== ADK Adenosine kinase, Equus caballus ==

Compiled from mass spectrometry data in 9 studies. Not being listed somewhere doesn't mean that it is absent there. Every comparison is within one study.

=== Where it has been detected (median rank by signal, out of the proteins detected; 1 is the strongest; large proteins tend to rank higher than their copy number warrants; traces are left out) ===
  endometrium	#150 of 2000 (1 study)
  common digital extensor tendon	#280 of 3800 (1 study)
  deep digital flexor tendon	#280 of 3900 (1 study)
  superficial digital flexor tendon	#320 of 4600 (1 study)
  myofibroblasts	#300 of 3200 (1 study)
  articular cartilage	#300 of 3000 (1 study)
  left ventricle	#360 of 3600 (2 studies, 270 to 440)
  right atrium	#390 of 3900 (2 studies, 290 to 490)
  left atrium	#350 of 3100 (3 studies, 320 to 460)
  right ventricle	#470 of 4600 (1 study)
  yolk sac fluid	#210 of 660 (1 study)
  dental pulp	#510 of 880 (1 study)